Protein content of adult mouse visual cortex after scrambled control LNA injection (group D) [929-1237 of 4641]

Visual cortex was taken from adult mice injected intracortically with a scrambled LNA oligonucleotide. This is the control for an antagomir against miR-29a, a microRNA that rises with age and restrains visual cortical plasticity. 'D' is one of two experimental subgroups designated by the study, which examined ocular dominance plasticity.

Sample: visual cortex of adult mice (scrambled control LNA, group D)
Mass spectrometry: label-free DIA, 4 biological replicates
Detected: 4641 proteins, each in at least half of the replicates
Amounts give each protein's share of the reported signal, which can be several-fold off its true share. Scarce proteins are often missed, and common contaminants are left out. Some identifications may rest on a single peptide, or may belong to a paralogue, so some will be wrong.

Rank	Gene	Description	Share (%)
929	Psmb4	Proteasome subunit beta type-4	0.018
930	Dclk1	Serine/threonine-protein kinase DCLK1	0.018
931	Idh1	Isocitrate dehydrogenase [NADP] cytoplasmic	0.018
932	Kif2a	Kinesin-like protein KIF2A	0.018
933	Rab18	Ras-related protein Rab-18	0.018
934	Naxe	NAD(P)H-hydrate epimerase	0.018
935	Fgd5	FYVE, RhoGEF and PH domain-containing protein 5	0.018
936	Letm1	Mitochondrial proton/calcium exchanger protein	0.018
937	Anp32b	Acidic leucine-rich nuclear phosphoprotein 32 family member B	0.018
938	Nap1l4	Nucleosome assembly protein 1-like 4	0.018
939	Kcnq2	Potassium voltage-gated channel subfamily KQT member 2	0.018
940	Myo18a	Unconventional myosin-XVIIIa	0.018
941	Pals2	Protein PALS2	0.018
942	Pde1a	Dual specificity calcium/calmodulin-dependent 3',5'-cyclic nucleotide phosphodiesterase 1A	0.018
943	Lsm3	U6 snRNA-associated Sm-like protein LSm3	0.018
944	Gnb5	Guanine nucleotide-binding protein subunit beta-5	0.018
945	Cct7	T-complex protein 1 subunit eta	0.018
946	Clasp2	CLIP-associating protein 2	0.018
947	Vma21	Vacuolar ATPase assembly integral membrane protein Vma21	0.018
948	Septin9	Septin-9	0.018
949	Slc6a1	Sodium- and chloride-dependent GABA transporter 1	0.018
950	Ngef	Ephexin-1	0.018
951	Hnrnpab	Heterogeneous nuclear ribonucleoprotein A/B	0.018
952	Bcas1	Breast carcinoma-amplified sequence 1 homolog	0.018
953	Mtx2	Metaxin-2	0.018
954	Rgs7	Regulator of G-protein signaling 7	0.018
955	Cst3	Cystatin-C	0.018
956	Ddx3x	ATP-dependent RNA helicase DDX3X	0.018
957	Gng3	Guanine nucleotide-binding protein G(I)/G(S)/G(O) subunit gamma-3	0.018
958	Cct5	T-complex protein 1 subunit epsilon	0.018
959	Fbxo2	F-box only protein 2	0.018
960	Cdk5	Cyclin-dependent kinase 5	0.018
961	Hepacam	Hepatic and glial cell adhesion molecule	0.018
962	Psmd6	26S proteasome non-ATPase regulatory subunit 6	0.018
963	Sfxn1	Sideroflexin-1	0.018
964	Atp6v1g1	V-type proton ATPase subunit G 1	0.018
965	Scai	Protein SCAI	0.017
966	Pdhx	Pyruvate dehydrogenase protein X component, mitochondrial	0.017
967	Tmod1	Tropomodulin-1	0.017
968	Iars2	Isoleucine--tRNA ligase, mitochondrial	0.017
969	Snx12	Sorting nexin-12	0.017
970	Atox1	Copper transport protein ATOX1	0.017
971	Crym	Ketimine reductase mu-crystallin	0.017
972	Rab3c	Ras-related protein Rab-3C	0.017
973	Gabra1	Gamma-aminobutyric acid receptor subunit alpha-1	0.017
974	Ndufb1	NADH dehydrogenase [ubiquinone] 1 beta subcomplex subunit 1	0.017
975	Gabrb2	Gamma-aminobutyric acid receptor subunit beta-2	0.017
976	Hexb	Beta-hexosaminidase subunit beta	0.017
977	Rps20	Small ribosomal subunit protein uS10	0.017
978	Rraga	Ras-related GTP-binding protein A	0.017
979	Tollip	Toll-interacting protein	0.017
980	Adk	Adenosine kinase	0.017
981	Bpnt1	3'(2'),5'-bisphosphate nucleotidase 1	0.017
982	Actr3b	Actin-related protein 3B	0.017
983	Ubqln2	Ubiquilin-2	0.017
984	Tomm40	Mitochondrial import receptor subunit TOM40 homolog	0.017
985	Nutf2	Nuclear transport factor 2	0.017
986	Gria2	Glutamate receptor 2	0.017
987	Iqsec2	IQ motif and SEC7 domain-containing protein 2	0.017
988	Brinp1	BMP/retinoic acid-inducible neural-specific protein 1	0.017
989	Trim28	Transcription intermediary factor 1-beta	0.017
990	Rhob	Rho-related GTP-binding protein RhoB	0.017
991	Hsdl1	Inactive hydroxysteroid dehydrogenase-like protein 1	0.017
992	Dync1i1	Cytoplasmic dynein 1 intermediate chain 1	0.017
993	Lgalsl	Galectin-related protein	0.017
994	Srm	Spermidine synthase	0.017
995	Echs1	Enoyl-CoA hydratase, mitochondrial	0.017
996	Myef2	Myelin expression factor 2	0.017
997	Pdia6	Protein disulfide-isomerase A6	0.017
998	Psmc3	26S proteasome regulatory subunit 6A	0.017
999	Naca	Nascent polypeptide-associated complex subunit alpha, muscle-specific form	0.017
1000	Sh3gl3	Endophilin-A3	0.017
1001	Elob	Elongin-B	0.017
1002	Ndrg3	Protein NDRG3	0.017
1003	Wdr7	WD repeat-containing protein 7	0.017
1004	Prnp	Major prion protein	0.017
1005	Npm1	Nucleophosmin	0.017
1006	Lmntd1	Lamin tail domain-containing protein 1	0.017
1007	Flot1	Flotillin-1	0.017
1008	Rab23	Ras-related protein Rab-23	0.017
1009	Erp29	Endoplasmic reticulum resident protein 29	0.017
1010	Rpl12	Large ribosomal subunit protein uL11	0.016
1011	Wars1	Tryptophan--tRNA ligase, cytoplasmic	0.016
1012	Psmb5	Proteasome subunit beta type-5	0.016
1013	Lxn	Latexin	0.016
1014	Purb	Transcriptional regulator protein Pur-beta	0.016
1015	Ctnnb1	Catenin beta-1	0.016
1016	Fahd2a	Oxaloacetate tautomerase Fahd2a, mitochondrial	0.016
1017	Tomm70	Mitochondrial import receptor subunit TOM70	0.016
1018	Dpp3	Dipeptidyl peptidase 3	0.016
1019	Nrxn1	Neurexin-1	0.016
1020	Hadh	Hydroxyacyl-coenzyme A dehydrogenase, mitochondrial	0.016
1021	Nebl	LIM zinc-binding domain-containing Nebulette	0.016
1022	Tspan7	Tetraspanin-7	0.016
1023	Pcsk1n	ProSAAS	0.016
1024	Ide	Insulin-degrading enzyme	0.016
1025	Acaa2	3-ketoacyl-CoA thiolase, mitochondrial	0.016
1026	Lta4h	Leukotriene A-4 hydrolase	0.016
1027	Rab5b	Ras-related protein Rab-5B	0.016
1028	Uchl3	Ubiquitin carboxyl-terminal hydrolase isozyme L3	0.016
1029	Yars1	Tyrosine--tRNA ligase, cytoplasmic	0.016
1030	Slc1a4	Neutral amino acid transporter A	0.016
1031	Prkar1a	cAMP-dependent protein kinase type I-alpha regulatory subunit	0.016
1032	Iqsec1	IQ motif and SEC7 domain-containing protein 1	0.016
1033	Kcna1	Potassium voltage-gated channel subfamily A member 1	0.016
1034	Apoa1	Apolipoprotein A-I	0.016
1035	Prkar1b	cAMP-dependent protein kinase type I-beta regulatory subunit	0.016
1036	Gps1	COP9 signalosome complex subunit 1	0.016
1037	Mtch1	Mitochondrial carrier homolog 1	0.016
1038	Mark3	MAP/microtubule affinity-regulating kinase 3	0.016
1039	Grin1	Glutamate receptor ionotropic, NMDA 1	0.016
1040	Vapb	Vesicle-associated membrane protein-associated protein B	0.016
1041	Cdc37	Hsp90 co-chaperone Cdc37	0.015
1042	Gria4	Glutamate receptor 4	0.015
1043	Eef1d	Elongation factor 1-delta	0.015
1044	Rps23	Small ribosomal subunit protein uS12	0.015
1045	Nsfl1c	NSFL1 cofactor p47	0.015
1046	Pfdn5	Prefoldin subunit 5	0.015
1047	Ppa2	Inorganic pyrophosphatase 2, mitochondrial	0.015
1048	Gdap1	Ganglioside-induced differentiation-associated protein 1	0.015
1049	Rpl9	Large ribosomal subunit protein uL6	0.015
1050	Rplp1	Large ribosomal subunit protein P1	0.015
1051	Atic	Bifunctional purine biosynthesis protein ATIC	0.015
1052	Eif2s1	Eukaryotic translation initiation factor 2 subunit 1	0.015
1053	Decr1	2,4-dienoyl-CoA reductase [(3E)-enoyl-CoA-producing], mitochondrial	0.015
1054	Acat2	Acetyl-CoA acetyltransferase, cytosolic	0.015
1055	Tsc22d1	TSC22 domain family protein 1	0.015
1056	Smg1	Serine/threonine-protein kinase SMG1	0.015
1057	Caskin1	Caskin-1	0.015
1058	Ppp1r2	Protein phosphatase inhibitor 2	0.015
1059	Gk	Glycerol kinase	0.015
1060	Snrpb	Small nuclear ribonucleoprotein-associated protein B	0.015
1061	G3bp2	Ras GTPase-activating protein-binding protein 2	0.015
1062	Als2	Alsin	0.015
1063	Prkcsh	Glucosidase 2 subunit beta	0.015
1064	Ctsb	Cathepsin B	0.015
1065	Mat2b	Methionine adenosyltransferase 2 subunit beta	0.015
1066	Nars1	Asparagine--tRNA ligase, cytoplasmic	0.015
1067	Cntnap1	Contactin-associated protein 1	0.015
1068	Ctnna2	Catenin alpha-2	0.015
1069	Spr	Sepiapterin reductase	0.015
1070	Crk	Adapter molecule crk	0.015
1071	Hint2	Adenosine 5'-monophosphoramidase HINT2	0.015
1072	Psmc1	26S proteasome regulatory subunit 4	0.015
1073	Rhog	Rho-related GTP-binding protein RhoG	0.015
1074	Alms1	Centrosome-associated protein ALMS1	0.015
1075	Mtnd4	NADH-ubiquinone oxidoreductase chain 4	0.015
1076	Ap1m1	AP-1 complex subunit mu-1	0.015
1077	Sh3bgrl	Adapter Sh3bgrl	0.015
1078	Vcan	Versican core protein	0.015
1079	Kctd12	BTB/POZ domain-containing protein KCTD12	0.015
1080	Ube2k	Ubiquitin-conjugating enzyme E2 K	0.015
1081	Acad9	Complex I assembly factor ACAD9, mitochondrial	0.015
1082	Dgkb	Diacylglycerol kinase beta	0.015
1083	Prkca	Protein kinase C alpha type	0.015
1084	Add3	Gamma-adducin	0.015
1085	Nptx1	Neuronal pentraxin-1	0.015
1086	Adss2	Adenylosuccinate synthetase isozyme 2	0.015
1087	Tppp3	Tubulin polymerization-promoting protein family member 3	0.015
1088	Snrpd3	Small nuclear ribonucleoprotein Sm D3	0.015
1089	Stx12	Syntaxin-12	0.015
1090	Ugp2	UTP--glucose-1-phosphate uridylyltransferase	0.015
1091	Epm2aip1	EPM2A-interacting protein 1	0.015
1092	Mt3	Metallothionein-3	0.015
1093	Apba1	Amyloid-beta A4 precursor protein-binding family A member 1	0.015
1094	Pllp	Plasmolipin	0.015
1095	Ak4	Adenylate kinase 4, mitochondrial	0.015
1096	Rpl23	Large ribosomal subunit protein uL14	0.015
1097	Lrrc59	Leucine-rich repeat-containing protein 59	0.015
1098	Fis1	Mitochondrial fission 1 protein	0.015
1099	Nrxn3	Neurexin-3	0.015
1100	Cd81	CD81 antigen	0.015
1101	Cse1l	Exportin-2	0.015
1102	Mtnd5	NADH-ubiquinone oxidoreductase chain 5	0.015
1103	Ahsa2	Activator of 90 kDa heat shock protein ATPase homolog 2	0.015
1104	Sorbs2	Sorbin and SH3 domain-containing protein 2	0.015
1105	Cspg5	Chondroitin sulfate proteoglycan 5	0.015
1106	Rps27	Small ribosomal subunit protein eS27	0.014
1107	Pdcd10	Programmed cell death protein 10	0.014
1108	Tsn	Translin	0.014
1109	Rpl32	Large ribosomal subunit protein eL32	0.014
1110	H2az1/H2az2	Histone H2A.Z	0.014
1111	Cds1	Phosphatidate cytidylyltransferase 1	0.014
1112	Rps24	Small ribosomal subunit protein eS24	0.014
1113	Tbcb	Tubulin-folding cofactor B	0.014
1114	Tsr2	Pre-rRNA-processing protein TSR2 homolog	0.014
1115	Lrpprc	Leucine-rich PPR motif-containing protein, mitochondrial	0.014
1116	Pias3	E3 SUMO-protein ligase PIAS3	0.014
1117	Picalm	Phosphatidylinositol-binding clathrin assembly protein	0.014
1118	Clu	Clusterin	0.014
1119	Hadha	Trifunctional enzyme subunit alpha, mitochondrial	0.014
1120	Mgll	Monoglyceride lipase	0.014
1121	Rpl11	Large ribosomal subunit protein uL5	0.014
1122	Erc2	ERC protein 2	0.014
1123	Mink1	Misshapen-like kinase 1	0.014
1124	Psip1	PC4 and SFRS1-interacting protein	0.014
1125	Rasal1	RasGAP-activating-like protein 1	0.014
1126	Atp9a	Probable phospholipid-transporting ATPase IIA	0.014
1127	Ube2l3	Ubiquitin-conjugating enzyme E2 L3	0.014
1128	Epb41l2	Band 4.1-like protein 2	0.014
1129	Bcat1	Branched-chain-amino-acid aminotransferase, cytosolic	0.014
1130	Cyb5r3	NADH-cytochrome b5 reductase 3	0.014
1131	Ank3	Ankyrin-3	0.014
1132	Mapk10	Mitogen-activated protein kinase 10	0.014
1133	Ogt	UDP-N-acetylglucosamine--peptide N-acetylglucosaminyltransferase 110 kDa subunit	0.014
1134	Magi2	Membrane-associated guanylate kinase, WW and PDZ domain-containing protein 2	0.014
1135	Vps29	Vacuolar protein sorting-associated protein 29	0.014
1136	Txn	Thioredoxin	0.014
1137	Psmd7	26S proteasome non-ATPase regulatory subunit 7	0.014
1138	Rps5	Small ribosomal subunit protein uS7	0.014
1139	Lonp1	Lon protease homolog, mitochondrial	0.014
1140	Praf2	PRA1 family protein 2	0.014
1141	Sar1b	Small COPII coat GTPase SAR1B	0.014
1142	Txnl1	Thioredoxin-like protein 1	0.014
1143	Alcam	CD166 antigen	0.014
1144	Arl6ip5	PRA1 family protein 3	0.014
1145	Pgd	6-phosphogluconate dehydrogenase, decarboxylating	0.014
1146	Ube2d3/Ube2d2	Ubiquitin-conjugating enzyme E2 D3	0.014
1147	Mrpl12	Large ribosomal subunit protein bL12m	0.014
1148	Tmx4	Thioredoxin-related transmembrane protein 4	0.014
1149	Nono	Non-POU domain-containing octamer-binding protein	0.014
1150	Ptgds	Prostaglandin-H2 D-isomerase	0.014
1151	Acsl6	Long-chain-fatty-acid--CoA ligase 6	0.014
1152	Prps1	Ribose-phosphate pyrophosphokinase 1	0.014
1153	Lmnb2	Lamin-B2	0.014
1154	Ndufs5	NADH dehydrogenase [ubiquinone] iron-sulfur protein 5	0.014
1155	Hagh	Hydroxyacylglutathione hydrolase, mitochondrial	0.014
1156	Btf3l4	Transcription factor BTF3 homolog 4	0.014
1157	Pip4k2b	Phosphatidylinositol 5-phosphate 4-kinase type-2 beta	0.014
1158	Stx6	Syntaxin-6	0.014
1159	Ehd1	EH domain-containing protein 1	0.014
1160	Eps15l1	Epidermal growth factor receptor substrate 15-like 1	0.014
1161	Elavl1	ELAV-like protein 1	0.014
1162	Cdipt	CDP-diacylglycerol--inositol 3-phosphatidyltransferase	0.014
1163	Timm9	Mitochondrial import inner membrane translocase subunit Tim9	0.014
1164	Cnksr2	Connector enhancer of kinase suppressor of ras 2	0.014
1165	Gsk3b	Glycogen synthase kinase-3 beta	0.014
1166	Adss1	Adenylosuccinate synthetase isozyme 1	0.014
1167	Rpn1	Dolichyl-diphosphooligosaccharide--protein glycosyltransferase subunit 1	0.014
1168	Vps26b	Vacuolar protein sorting-associated protein 26B	0.014
1169	Ahsa1	Activator of 90 kDa heat shock protein ATPase homolog 1	0.014
1170	Ptma	Prothymosin alpha	0.014
1171	Pitpnm2	Membrane-associated phosphatidylinositol transfer protein 2	0.014
1172	Nub1	NEDD8 ultimate buster 1	0.014
1173	Nt5dc3	5'-nucleotidase domain-containing protein 3	0.014
1174	Slc8a1	Sodium/calcium exchanger 1	0.014
1175	Vps45	Vacuolar protein sorting-associated protein 45	0.014
1176	Alad	Delta-aminolevulinic acid dehydratase	0.014
1177	Rap2b	Ras-related protein Rap-2b	0.014
1178	Ctnna1	Catenin alpha-1	0.014
1179	Mapre2	Microtubule-associated protein RP/EB family member 2	0.014
1180	Lrrc57	Leucine-rich repeat-containing protein 57	0.014
1181	Nlgn3	Neuroligin-3	0.013
1182	Pgls	6-phosphogluconolactonase	0.013
1183	Kif5b	Kinesin-1 heavy chain	0.013
1184	Npc1	NPC intracellular cholesterol transporter 1	0.013
1185	Ssb	Lupus La protein homolog	0.013
1186	Ddost	Dolichyl-diphosphooligosaccharide--protein glycosyltransferase 48 kDa subunit	0.013
1187	Cab39	Calcium-binding protein 39	0.013
1188	Mat2a	S-adenosylmethionine synthase isoform type-2	0.013
1189	Mthfd1	C-1-tetrahydrofolate synthase, cytoplasmic	0.013
1190	Scp2	Sterol carrier protein 2	0.013
1191	Pccb	Propionyl-CoA carboxylase beta chain, mitochondrial	0.013
1192	Psma2	Proteasome subunit alpha type-2	0.013
1193	Actn2	Alpha-actinin-2	0.013
1194	Abracl	Costars family protein ABRACL	0.013
1195	Capn2	Calpain-2 catalytic subunit	0.013
1196	Twf2	Twinfilin-2	0.013
1197	Rpl10a	Large ribosomal subunit protein uL1	0.013
1198	Dhx9	ATP-dependent RNA helicase A	0.013
1199	Nckipsd	NCK-interacting protein with SH3 domain	0.013
1200	Psmd4	26S proteasome non-ATPase regulatory subunit 4	0.013
1201	Kiaa0513	Uncharacterized protein KIAA0513	0.013
1202	Rpl18a	Large ribosomal subunit protein eL20	0.013
1203	Rps12	Small ribosomal subunit protein eS12	0.013
1204	Septin4	Septin-4	0.013
1205	Tsc22d3	TSC22 domain family protein 3	0.013
1206	Elavl2	ELAV-like protein 2	0.013
1207	Syt7	Synaptotagmin-7	0.013
1208	Dtna	Dystrobrevin alpha	0.013
1209	Ak3	GTP:AMP phosphotransferase AK3, mitochondrial	0.013
1210	Nktr	NK-tumor recognition protein	0.013
1211	Ccdc124	Coiled-coil domain-containing protein 124	0.013
1212	Abi1	Abl interactor 1	0.013
1213	Ddx5	Probable ATP-dependent RNA helicase DDX5	0.013
1214	Mpc1	Mitochondrial pyruvate carrier 1	0.013
1215	Gabrb1	Gamma-aminobutyric acid receptor subunit beta-1	0.013
1216	Pls3	Plastin-3	0.013
1217	Atp8a1	Phospholipid-transporting ATPase IA	0.013
1218	Chrm1	Muscarinic acetylcholine receptor M1	0.013
1219	Cd200	OX-2 membrane glycoprotein	0.013
1220	Dab2ip	Disabled homolog 2-interacting protein	0.013
1221	Prmt1	Protein arginine N-methyltransferase 1	0.013
1222	Cstb	Cystatin-B	0.013
1223	Ubxn1	UBX domain-containing protein 1	0.013
1224	Git1	ARF GTPase-activating protein GIT1	0.013
1225	Psmd14	26S proteasome non-ATPase regulatory subunit 14	0.013
1226	Fbxl16	F-box/LRR-repeat protein 16	0.013
1227	Dcun1d1	DCN1-like protein 1	0.013
1228	Map1lc3a	Microtubule-associated protein 1 light chain 3 alpha	0.013
1229	Snap47	Synaptosomal-associated protein 47	0.013
1230	Pex5l	PEX5-related protein	0.013
1231	Ewsr1	RNA-binding protein EWS	0.013
1232	Arpp19	cAMP-regulated phosphoprotein 19	0.013
1233	Vat1	Synaptic vesicle membrane protein VAT-1 homolog	0.013
1234	Hspa2	Heat shock-related 70 kDa protein 2	0.013
1235	Rpl21	Large ribosomal subunit protein eL21	0.013
1236	Hmg20a	High mobility group protein 20A	0.013
1237	Mapk3	Mitogen-activated protein kinase 3	0.013